RAP1GDS1, Rap1 GTPase-GDP dissociation stimulator 1, Sus scrofa

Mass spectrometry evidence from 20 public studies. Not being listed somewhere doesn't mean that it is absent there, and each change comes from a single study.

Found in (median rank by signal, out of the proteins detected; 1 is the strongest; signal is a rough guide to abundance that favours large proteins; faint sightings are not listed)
caudate nucleus  #300 of 5100 (1 study)
cerebral cortex  #290 of 4600 (1 study)
granulosa cells  #910 of 3700 (2 studies, 830 to 1000)
kidney  #1000 of 3300 (1 study)
anterior pituitary cells  #1600 of 6400 (1 study)
pituitary gland  #1600 of 6400 (1 study)
peripheral blood mononuclear cells  #1100 of 2800 (1 study)
lung  #1700 of 4600 (1 study)
pancreatic ductal organoids  #2400 of 8300 (1 study)
IPEC-J2 cells  #1200 of 2000 (1 study)
pancreas  #2300 of 6500 (2 studies, 2000 to 2500)
longissimus dorsi muscle  #2100 of 5100 (1 study)
lung  #2300 of 6100 (1 study)
ileum  #1800 of 3300 (1 study)
left atrium  #2400 of 5200 (1 study)
skeletal muscle  #1900 of 3000 (1 study)
right atrium  #2500 of 5200 (1 study)
lung lower lobe  #2000 of 3200 (1 study)
endometrium  #3000 of 5100 (1 study)
liver  #3500 of 5600 (1 study)
left ventricle  #3300 of 5000 (1 study)
right ventricle  #3300 of 5000 (1 study)

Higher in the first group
Duchenne muscular dystrophy model (DMD exon 52 deletion) vs wild type — skeletal muscle (tibialis cranialis) of 3.5-month-old pigs — 1.6x (n=3)